**Caenorhabditis elegans sqst-2 – SeQueSTosome related**

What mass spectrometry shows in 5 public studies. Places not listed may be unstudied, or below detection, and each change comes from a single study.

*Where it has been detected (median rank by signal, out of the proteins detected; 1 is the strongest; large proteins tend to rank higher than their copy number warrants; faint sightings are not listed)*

  whole body [#3600 of 5100 (2 studies, 3500 to 3600)]

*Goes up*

  day 6 vs day 0, wild type — insoluble protein aggregates from Caenorhabditis elegans — 1.7× (n=3)

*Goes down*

  day 5 vs day 1 of adulthood, wild type — whole adult C. elegans worms — 3.7× (n=4)

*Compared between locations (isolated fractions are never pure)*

  gonad vs intestine, tissue pooled from five worms — Caenorhabditis elegans — quantified only in intestine, 5 worms (n=4)